**Protein inventory of Douglas fir (Pseudotsuga menziesii) buds (rows 1–195 of 3120)**

Buds of Douglas fir were collected in spring, before or around budbreak, and their total protein was analysed by label-free shotgun proteomics. Identifications come from predicted Douglas fir gene models, so protein names are annotations transferred from homologues in other plants.

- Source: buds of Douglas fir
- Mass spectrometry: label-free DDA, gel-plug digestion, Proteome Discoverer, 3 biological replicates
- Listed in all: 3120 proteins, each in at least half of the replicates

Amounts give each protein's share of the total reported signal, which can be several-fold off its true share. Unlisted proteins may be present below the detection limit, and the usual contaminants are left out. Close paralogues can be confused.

| Rank | Id | Protein | Amount (%) |
| --- | --- | --- | --- |
| 1 | PSME_00012089-RA | phospholipase D alpha 1-like | 5.9 |
| 2 | PSME_00046026-RA | laccase-7-like | 2.4 |
| 3 | PSME_00004940-RA | stromal 70 kDa heat shock-related protein, chloroplastic-like | 2.3 |
| 4 | PSME_00020262-RA | histone H3.2 | 1.5 |
| 5 | PSME_00015394-RA | glyceraldehyde-3-phosphate dehydrogenase GAPCP2, chloroplastic | 1.2 |
| 6 | PSME_00033660-RA | probable histone H2A.7 | 1.1 |
| 7 | PSME_00044050-RA | peptidyl-prolyl cis-trans isomerase | 1 |
| 8 | PSME_00030801-RA | glycine-rich RNA-binding protein GRP1A-like | 0.87 |
| 9 | PSME_00027607-RA | tubulin beta-1 chain | 0.74 |
| 10 | PSME_00013040-RA | ATP synthase subunit beta, mitochondrial | 0.73 |
| 11 | PSME_00055207-RA | heat shock cognate 70 kDa protein 2-like | 0.63 |
| 12 | PSME_00021228-RA | anthocyanidin reductase | 0.61 |
| 13 | PSME_00007666-RA | 40S ribosomal protein S20-2-like | 0.55 |
| 14 | PSME_00037764-RA | peptidyl-prolyl cis-trans isomerase | 0.5 |
| 15 | PSME_00046007-RA | alpha-1,4-glucan-protein synthase | 0.44 |
| 16 | PSME_00053040-RA | 60S ribosomal L12-like protein | 0.43 |
| 17 | PSME_00044294-RA | 60S acidic ribosomal protein P0-like | 0.42 |
| 18 | PSME_00008213-RA | histone H2A.1 | 0.41 |
| 19 | PSME_00011955-RA | enolase 2 | 0.41 |
| 20 | PSME_00037309-RA | 40S ribosomal protein S5 | 0.41 |
| 21 | PSME_00032906-RA | 20 kDa chaperonin, chloroplastic | 0.4 |
| 22 | PSME_00033899-RA | protein FLX-like 3 | 0.39 |
| 23 | PSME_00018575-RA | KH domain-containing protein At4g18375 | 0.39 |
| 24 | PSME_00028718-RA | S-adenosylmethionine synthase 2 | 0.38 |
| 25 | PSME_00051002-RA | 7-deoxyloganetin glucosyltransferase-like | 0.37 |
| 26 | PSME_00030002-RA | phospho-2-dehydro-3-deoxyheptonate aldolase 2, chloroplastic | 0.36 |
| 27 | PSME_00048322-RA | histone deacetylase complex subunit SAP18 | 0.35 |
| 28 | PSME_00000339-RA | 60S ribosomal protein L11-1-like | 0.34 |
| 29 | PSME_00042167-RA | transketolase, chloroplastic | 0.32 |
| 30 | PSME_00011984-RA | 40S ribosomal protein S18 isoform X1 | 0.31 |
| 31 | PSME_00028204-RA | 3-demethylubiquinone-9 3-methyltransferase domain protein | 0.29 |
| 32 | PSME_00024504-RA | 60S ribosomal protein L22-2 | 0.29 |
| 33 | PSME_00000376-RA | probable histone H2B.1-like | 0.29 |
| 34 | PSME_00017098-RA | nucleoside diphosphate kinase 1 | 0.28 |
| 35 | PSME_00010622-RA | formin-like protein 20 | 0.28 |
| 36 | PSME_00054687-RA | guanine nucleotide-binding protein subunit beta-like protein | 0.28 |
| 37 | PSME_00019501-RA | mitochondrial outer membrane protein porin of 36 kDa | 0.27 |
| 38 | PSME_00007414-RA | heat shock 70 kDa protein, mitochondrial | 0.27 |
| 39 | PSME_00046128-RA | anthocyanidin reductase | 0.27 |
| 40 | PSME_00039826-RA | probable fructose-bisphosphate aldolase 3, chloroplastic | 0.26 |
| 41 | PSME_00015941-RA | glutathione S-transferase DHAR2-like | 0.25 |
| 42 | PSME_00052834-RA | malate dehydrogenase, chloroplastic-like isoform X1 | 0.25 |
| 43 | PSME_00036951-RA | UBP1-associated protein 2A-like | 0.25 |
| 44 | PSME_00018823-RA | ribulose-1,5-bisphosphate carboxylase/oxygenase large subunit (chloroplast) | 0.25 |
| 45 | PSME_00004511-RA | KH domain-containing protein At4g18375-like isoform X2 | 0.24 |
| 46 | PSME_00034056-RA | omega-hydroxypalmitate O-feruloyl transferase-like isoform X2 | 0.24 |
| 47 | PSME_00005336-RA | dynamin-2A-like | 0.24 |
| 48 | PSME_00049252-RA | porin family protein | 0.24 |
| 49 | PSME_00023023-RA | 2,3-bisphosphoglycerate-independent phosphoglycerate mutase | 0.24 |
| 50 | PSME_00015897-RA | 60S ribosomal protein L23 | 0.23 |
| 51 | PSME_00044639-RA | 40S ribosomal protein SA | 0.23 |
| 52 | PSME_00049840-RA | heat shock protein 90-2-like | 0.23 |
| 53 | PSME_00036946-RA | KH domain-containing protein At4g18375-like | 0.23 |
| 54 | PSME_00030803-RA | nucleosome assembly protein 1 | 0.23 |
| 55 | PSME_00031420-RA | protein BONZAI 1-like | 0.23 |
| 56 | PSME_00025168-RA | upstream activation factor subunit UAF30-like | 0.23 |
| 57 | PSME_00014266-RA | protein disulfide-isomerase like 2-1 | 0.22 |
| 58 | PSME_00018769-RA | ribulose 1,5-bisphosphate carboxylase/oxygenase large subunit | 0.22 |
| 59 | PSME_00003232-RA | isoflavone reductase-like protein | 0.22 |
| 60 | PSME_00050084-RA | 60S ribosomal protein L9 | 0.22 |
| 61 | PSME_00005557-RA | cucumber peeling cupredoxin | 0.22 |
| 62 | PSME_00051003-RA | heat shock cognate 70 kDa protein 2 | 0.22 |
| 63 | PSME_00040346-RA | probable histone H2A.5 | 0.21 |
| 64 | PSME_00024031-RA | UF642 l-GalL-responsive protein 1 | 0.21 |
| 65 | PSME_00001751-RA | UBP1-associated protein 2C-like | 0.21 |
| 66 | PSME_00042951-RA | eukaryotic translation initiation factor 5A-2-like | 0.21 |
| 67 | PSME_00004950-RA | Adenosine kinase 2 | 0.21 |
| 68 | PSME_00033903-RA | L-ascorbate peroxidase, cytosolic | 0.2 |
| 69 | PSME_00047489-RA | elongation factor 1-alpha isoform 1 | 0.2 |
| 70 | PSME_00037655-RA | GTP-binding nuclear protein Ran-A1 | 0.2 |
| 71 | PSME_00002038-RA | protein disulfide-isomerase | 0.2 |
| 72 | PSME_00051304-RA | actin-7-like isoform X1 | 0.2 |
| 73 | PSME_00025463-RA | peptidyl-prolyl cis-trans isomerase CYP20-2, chloroplastic | 0.19 |
| 74 | PSME_00036395-RA | NADP-dependent glyceraldehyde-3-phosphate dehydrogenase-like | 0.19 |
| 75 | PSME_00011759-RA | histone H3.3-like | 0.18 |
| 76 | PSME_00041328-RA | poly(rC)-binding-like protein | 0.18 |
| 77 | PSME_00016801-RA | mitochondrial dicarboxylate/tricarboxylate transporter DTC | 0.17 |
| 78 | PSME_00022411-RA | not_annotated | 0.17 |
| 79 | PSME_00039689-RA | malate dehydrogenase | 0.17 |
| 80 | PSME_00013602-RA | probable chalcone--flavonone isomerase 3 | 0.17 |
| 81 | PSME_00017936-RA | dihydrolipoyllysine-residue acetyltransferase component 2 of pyruvate dehydrogenase complex, mitochondrial-like isoform X2 | 0.17 |
| 82 | PSME_00001068-RA | fumarylacetoacetase-like | 0.16 |
| 83 | PSME_00000380-RA | histone H2B-like | 0.16 |
| 84 | PSME_00029619-RA | poly(rC)-binding protein 1-like | 0.16 |
| 85 | PSME_00022344-RA | phenylalanine ammonia-lyase-like | 0.16 |
| 86 | PSME_00007702-RA | 60S ribosomal protein L28-2-like | 0.16 |
| 87 | PSME_00039876-RA | early nodulin-like protein 2 | 0.16 |
| 88 | PSME_00016408-RA | heat shock 70 kDa protein 15-like | 0.16 |
| 89 | PSME_00017817-RA | 40S ribosomal protein S14 | 0.16 |
| 90 | PSME_00049163-RA | glycine-rich RNA-binding protein blt801-like | 0.16 |
| 91 | PSME_00000091-RA | dihydrolipoyl dehydrogenase, mitochondrial-like | 0.15 |
| 92 | PSME_00011671-RA | exportin-7 isoform X1 | 0.15 |
| 93 | PSME_00000209-RA | ATP-citrate synthase beta chain protein 2 | 0.15 |
| 94 | PSME_00022272-RA | 3-ketoacyl-acyl carrier protein synthase I isoform 1 | 0.15 |
| 95 | PSME_00002484-RA | pyrophosphate-dependent phosphofructokinase alpha subunit family protein | 0.15 |
| 96 | PSME_00037808-RA | mitochondrial outer membrane protein porin of 34 kDa | 0.15 |
| 97 | PSME_00025791-RA | triosephosphate isomerase, chloroplastic | 0.15 |
| 98 | PSME_00020559-RA | 40S ribosomal protein S27-2 | 0.15 |
| 99 | PSME_00025749-RA | proliferation-associated protein 2G4 isoform X1 | 0.15 |
| 100 | PSME_00047208-RA | glycine-rich RNA-binding protein 3, mitochondrial | 0.14 |
| 101 | PSME_00003660-RA | tubulin beta chain | 0.14 |
| 102 | PSME_00019895-RA | malate dehydrogenase, mitochondrial-like | 0.14 |
| 103 | PSME_00016232-RA | endoglucanase 23-like | 0.14 |
| 104 | PSME_00026767-RA | glutamine synthetase cytosolic isozyme 1 | 0.14 |
| 105 | PSME_00010184-RA | triosphosphate isomerase-like protein | 0.14 |
| 106 | PSME_00032739-RA | KH domain-containing protein At4g18375-like | 0.14 |
| 107 | PSME_00003425-RA | naringenin,2-oxoglutarate 3-dioxygenase-like | 0.14 |
| 108 | PSME_00000846-RA | D-3-phosphoglycerate dehydrogenase 1, chloroplastic | 0.14 |
| 109 | PSME_00009972-RA | glyceraldehyde-3-phosphate dehydrogenase, cytosolic | 0.14 |
| 110 | PSME_00005905-RA | serine carboxypeptidase-like protein | 0.14 |
| 111 | PSME_00013348-RA | O2 evolving complex 33kD family protein | 0.14 |
| 112 | PSME_00030056-RA | luminal-binding protein 5 | 0.14 |
| 113 | PSME_00034436-RA | inositol-3-phosphate synthase isoform X1 | 0.14 |
| 114 | PSME_00010125-RA | phenylalanine ammonia-lyase-like | 0.14 |
| 115 | PSME_00005636-RA | pyrophosphate--fructose 6-phosphate 1-phosphotransferase subunit beta | 0.14 |
| 116 | PSME_00036632-RA | eukaryotic translation initiation factor isoform 4G-1-like | 0.13 |
| 117 | PSME_00034734-RA | 40S ribosomal protein S17 | 0.13 |
| 118 | PSME_00000058-RA | chaperonin 60 subunit beta 2, chloroplastic isoform X2 | 0.13 |
| 119 | PSME_00010183-RA | Triosephosphate isomerase isoform 1 | 0.13 |
| 120 | PSME_00031639-RA | zinc finger CCCH domain-containing protein 14-like | 0.12 |
| 121 | PSME_00005810-RA | elongation factor 1-delta-like | 0.12 |
| 122 | PSME_00000777-RA | 40S ribosomal protein S7-like | 0.12 |
| 123 | PSME_00013238-RA | phosphoglucomutase, cytoplasmic 2 | 0.12 |
| 124 | PSME_00037003-RA | leucoanthocyanidin dioxygenase | 0.12 |
| 125 | PSME_00006291-RA | adenylate kinase 4 | 0.12 |
| 126 | PSME_00043108-RA | eukaryotic translation elongation factor, putative | 0.12 |
| 127 | PSME_00016340-RA | alpha-mannosidase 2x | 0.12 |
| 128 | PSME_00056527-RA | enolase | 0.12 |
| 129 | PSME_00000801-RA | cyclophilin, putative | 0.12 |
| 130 | PSME_00027719-RA | uv excision repair protein rad23, putative | 0.12 |
| 131 | PSME_00018263-RA | importin subunit alpha-1 | 0.12 |
| 132 | PSME_00014905-RA | FRIGIDA-like protein 4a | 0.11 |
| 133 | PSME_00002216-RA | formin-like protein 5 | 0.11 |
| 134 | PSME_00037997-RA | Multiprotein bridging factor 1B | 0.11 |
| 135 | PSME_00031401-RA | probable quinone oxidoreductase | 0.11 |
| 136 | PSME_00001070-RA | Alcohol dehydrogenase 1 | 0.11 |
| 137 | PSME_00033711-RA | triosephosphate isomerase, chloroplastic | 0.11 |
| 138 | PSME_00005683-RA | calreticulin-like | 0.11 |
| 139 | PSME_00039428-RA | DEAD-box ATP-dependent RNA helicase 53 | 0.11 |
| 140 | PSME_00000125-RA | monocopper oxidase-like protein SKU5 | 0.11 |
| 141 | PSME_00036731-RA | purple acid phosphatase 4-like | 0.11 |
| 142 | PSME_00043453-RA | nuclear transport factor 2 | 0.11 |
| 143 | PSME_00055106-RA |  | 0.11 |
| 144 | PSME_00001971-RA | H(\+)-transporting atpase plant/fungi plasma membrane type, putative | 0.11 |
| 145 | PSME_00003758-RA | ribulose 1,5-bisphosphate carboxylase/oxygenase large subunit (chloroplast) | 0.11 |
| 146 | PSME_00016824-RA | putative heterogeneous nuclear ribonucleoprotein A1-like 3 | 0.11 |
| 147 | PSME_00009333-RA | UBP1-associated protein 2B-like | 0.11 |
| 148 | PSME_00013763-RA | chalcone synthase 1 | 0.11 |
| 149 | PSME_00045055-RA | putative 4-hydroxy-4-methyl-2-oxoglutarate aldolase 3 | 0.11 |
| 150 | PSME_00004229-RA | ferredoxin-dependent glutamate synthase 1, chloroplastic/mitochondrial-like | 0.11 |
| 151 | PSME_00044770-RA | 40S ribosomal protein S11 isoform X2 | 0.11 |
| 152 | PSME_00009233-RA | superoxide dismutase | 0.11 |
| 153 | PSME_00015044-RA | universal stress protein A-like protein | 0.11 |
| 154 | PSME_00007624-RA | N-terminal nucleophile aminohydrolases (Ntn hydrolases) superfamily protein isoform 1 | 0.1 |
| 155 | PSME_00013127-RA | DEAD-box ATP-dependent RNA helicase 31-like | 0.1 |
| 156 | PSME_00046202-RA | histone H2A variant | 0.1 |
| 157 | PSME_00013463-RA | 28 kDa ribonucleoprotein, chloroplastic-like | 0.1 |
| 158 | PSME_00032107-RA | probable ADP-ribosylation factor GTPase-activating protein AGD5 isoform X1 | 0.1 |
| 159 | PSME_00050168-RA | deoxyuridine 5'-triphosphate nucleotidohydrolase | 0.1 |
| 160 | PSME_00000112-RA | oligouridylate-binding protein 1-like isoform X2 | 0.1 |
| 161 | PSME_00013947-RA | hsp70-Hsp90 organizing protein 3 | 0.1 |
| 162 | PSME_00021883-RA | probable aldo-keto reductase 4 | 0.1 |
| 163 | PSME_00000629-RA | chorismate synthase, chloroplastic isoform X2 | 0.1 |
| 164 | PSME_00040849-RA | ATP synthase F1 subunit 1 (mitochondrion) | 0.1 |
| 165 | PSME_00039064-RA | proteasome subunit beta type-7-A | 0.1 |
| 166 | PSME_00000452-RA | alcohol dehydrogenase class-3 | 0.1 |
| 167 | PSME_00015081-RA | actin-7-like | 0.099 |
| 168 | PSME_00003753-RA | 60S ribosomal protein L37a-like isoform X1 | 0.099 |
| 169 | PSME_00050271-RA | pyruvate kinase, cytosolic isozyme | 0.099 |
| 170 | PSME_00002671-RA | 60S ribosomal protein L23a-like | 0.098 |
| 171 | PSME_00056689-RA | eukaryotic translation initiation factor 3 subunit G | 0.098 |
| 172 | PSME_00003827-RA | 3-ketoacyl-CoA thiolase 2, peroxisomal | 0.098 |
| 173 | PSME_00010844-RA | mitochondrial-processing peptidase subunit alpha-like | 0.097 |
| 174 | PSME_00027247-RA | nuclear autoantigenic sperm protein | 0.097 |
| 175 | PSME_00017732-RA | coatomer subunit gamma-2 | 0.097 |
| 176 | PSME_00001055-RA | 70 kDa peptidyl-prolyl isomerase-like isoform X1 | 0.096 |
| 177 | PSME_00008973-RA |  | 0.096 |
| 178 | PSME_00005438-RA | 60S ribosomal protein L17-2 | 0.095 |
| 179 | PSME_00010812-RA | endoplasmin homolog | 0.095 |
| 180 | PSME_00021428-RA | putative dihydroxy-acid dehydratase, mitochondrial | 0.094 |
| 181 | PSME_00005939-RA | calnexin homolog | 0.093 |
| 182 | PSME_00004273-RA | 20 kDa chaperonin, chloroplastic-like | 0.093 |
| 183 | PSME_00025967-RA | calreticulin-like | 0.092 |
| 184 | PSME_00003538-RA | oxygen-evolving enhancer protein 2, chloroplastic | 0.091 |
| 185 | PSME_00016621-RA | 60S ribosomal protein L17-2-like isoform X1 | 0.091 |
| 186 | PSME_00056717-RA | fasciclin-like arabinogalactan protein 8 | 0.091 |
| 187 | PSME_00032468-RA | ubiquitin conjugating enzyme 8, E2 | 0.09 |
| 188 | PSME_00001196-RA | proteasome subunit beta type-5 | 0.09 |
| 189 | PSME_00010903-RA | luminal-binding protein | 0.089 |
| 190 | PSME_00025127-RA | spermidine synthase 1 | 0.089 |
| 191 | PSME_00006284-RA | E3 ubiquitin-protein ligase UPL1-like | 0.088 |
| 192 | PSME_00049016-RA | peroxidase 72-like | 0.088 |
| 193 | PSME_00001771-RA | eukaryotic translation initiation factor 5A-3 | 0.088 |
| 194 | PSME_00005544-RA | TCP-1/cpn60 chaperonin family protein | 0.088 |
| 195 | PSME_00033805-RA | cyanidin-3-O-glucoside 2-O-glucuronosyltransferase | 0.087 |

Histones (H3.2, H2A, H2B), many ribosomal proteins and tubulin sit high in the list, in keeping with a tissue primed for growth. Two anthocyanidin reductase models are prominent, an enzyme of proanthocyanidin (condensed tannin) synthesis, alongside a laccase-like protein and a phospholipase D alpha 1-like protein. The most abundant entry is annotated only by homology as an endonuclease 4-like protein, so its true function is uncertain.